## Chlorocebus sabaeus WDR77 WD repeat domain 77

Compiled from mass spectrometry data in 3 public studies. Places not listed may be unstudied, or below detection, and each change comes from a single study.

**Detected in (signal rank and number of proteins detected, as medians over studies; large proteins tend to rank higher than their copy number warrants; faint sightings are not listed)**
- COS-7 cells; #1300 of 7900 (1 study)
- Vero E6 cells (Chlorocebus sabaeus with Severe acute respiratory syndrome coronavirus 2); #1200 of 5300 (2 studies, 940 to 1500)
- Vero E6 cells; #2200 of 6100 (1 study)